## ER lumen protein-retaining receptor 2 (Kdelr2) in Mus musculus

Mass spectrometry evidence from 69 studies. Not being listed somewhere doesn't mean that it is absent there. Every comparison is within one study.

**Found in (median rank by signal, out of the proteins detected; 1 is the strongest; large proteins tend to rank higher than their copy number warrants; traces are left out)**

• spinal cord stem cell cultures; rank 400 of 7700 (1 study)
• lymph node fibroblastic reticular cells; rank 240 of 2800 (1 study)
• small intestine; rank 1400 of 6900 (1 study)
• forepaw; rank 1000 of 3500 (1 study)
• hepatocytes; rank 1600 of 5500 (2 studies, 1200 to 2000)
• superior mesenteric artery; rank 1100 of 2400 (1 study)
• IMG microglial cells; rank 2100 of 7300 (1 study)
• primary neurons; rank 2400 of 9200 (1 study)
• prostate; rank 1500 of 3100 (2 studies, 890 to 2000)
• pancreas; rank 2900 of 7000 (3 studies, 1600 to 4000)
• liver; rank 2600 of 5300 (20 studies, middle half 2000 to 3900)
• colon; rank 2900 of 6400 (2 studies, 1600 to 4300)
• pancreatic islets; rank 3700 of 8400 (3 studies, 2900 to 3900)
• pancreatic cancer cells; rank 3400 of 7100 (1 study)
• kidney; rank 3300 of 6700 (3 studies, 2900 to 4500)
• embryonic fibroblasts; rank 3500 of 6400 (5 studies, 1500 to 4500)
• bEnd.3 cells; rank 3300 of 5600 (1 study)
• AML cells; rank 3400 of 5600 (1 study)
• CD8+ T cells; rank 4000 of 7400 (2 studies, 3300 to 4600)
• bone marrow-derived macrophages; rank 3700 of 6100 (1 study)
• retina; rank 3600 of 5800 (1 study)
• NIH-3T3 cells; rank 3900 of 6800 (1 study)
• intestine; rank 4300 of 8000 (1 study)
• podocytes; rank 4100 of 7400 (1 study)
• round spermatids; rank 3500 of 5200 (1 study)
• brain endothelial cells; rank 4200 of 7200 (1 study)
• ML-1 cells; rank 4100 of 7000 (1 study)
• testis; rank 5000 of 9500 (2 studies, 4900 to 5000)
• spinal cord macrophages; rank 4800 of 8400 (1 study)
• microglia; rank 4600 of 7400 (1 study)
• Th2 cells; rank 4600 of 7100 (1 study)
• spleen; rank 5500 of 8600 (3 studies, 5200 to 5900)
• glomeruli; rank 6200 of 9700 (1 study)

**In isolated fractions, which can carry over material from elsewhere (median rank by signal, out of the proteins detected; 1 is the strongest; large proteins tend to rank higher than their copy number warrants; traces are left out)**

• E0771 LM2 cells, plasma membrane; rank 610 of 3300 (1 study)
• liver, membranes; rank 550 of 2400 (1 study)
• liver, cytoplasm; rank 1900 of 6600 (1 study)

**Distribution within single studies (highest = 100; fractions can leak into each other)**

• fractions of neural stem cells: nucleus 100, cytosol 38, whole 32

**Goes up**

• primary B cells from mouse lymph nodes, activated in culture | LPS + IL-4 stimulation vs naive | quantified only in LPS + IL-4 (n=3)
• primary B cells from mouse lymph nodes | activated vs naive | 17-fold (n=3)
• CD19+ B cells sorted from lymph nodes of adult C57BL/6 mice | LPS and IL-4 (24 h) vs naive | 3.7-fold (n=3)
• B cells purified from lymph nodes of adult C57BL/6 mice | anti-CD40 (40 h) vs naive | 8.6-fold (n=3)
• B cells purified from lymph nodes of adult C57BL/6 mice | anti-CD40 + IL-4 (40 h) vs naive | 2.7-fold (n=3)
• B cells purified from lymph nodes of adult C57BL/6 mice | anti-IgM (40 h) vs naive | 2.9-fold (n=3)
• B cells purified from lymph nodes of adult C57BL/6 mice | anti-IgM + anti-CD40 (40 h) vs naive | 3-fold (n=3); this study has 2 more such comparisons
• mouse brain endothelial bEnd.3 cells | 5 uM corticosterone (24 h) vs medium control | 1.6-fold (n=5)
• membrane fraction of bone marrow cells from INR leukemic mice co-cultured with bone marrow endothelial cells | Compound 27 Elovl1 inhibitor (7 days) vs vehicle | 2.1-fold (n=3)
• primary CD4+ T cells from mice transduced with an empty vector | CD3/CD28 activation for 24 h vs non-stimulated, empty vector | 1.5-fold (n=4)
• mouse EPP2 pancreatic cancer cells with doxycycline-induced Cas9 | Elp3 knockout vs control, both with 50 nM rapamycin | 1.6-fold (n=5)
• pancreas of mice | cerulein-induced acute pancreatitis vs sham | 2.2-fold (n=6)

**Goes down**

• hepatocytes of mice | arachidonoyl-taurine vs arachidonic acid plus taurine | 1.6-fold (n=5)
• liver of mice | advanced NASH (fibrotic) vs normal | 2.1-fold (n=8)

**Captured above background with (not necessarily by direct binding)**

• biotinylated proteins captured from hippocampal CA1 pyramidal neurons of mice | PSD95 intrabody-TurboID vs control TurboID, wild-type mice, 1 month | quantified only in WT 1m PSD95 (n=4)
• biotinylated proteins captured from hippocampal CA1 of mice | PSD95-TurboID in stratum radiatum vs control TurboID | quantified only in Stratum radiatum (n=4)

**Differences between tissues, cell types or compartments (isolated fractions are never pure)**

• Mus musculus nuclear extract | kidney vs liver, ZT7 | 6.7-fold lower (n=3)
• Mus musculus nuclear extract | lung vs liver, ZT7 | 2.6-fold lower (n=3)
• mouse neural stem cells | nucleus vs whole cell input | 3.1-fold higher (n=4)
• mouse neural stem cells | nucleus vs cytosol | 2.5-fold higher (n=4)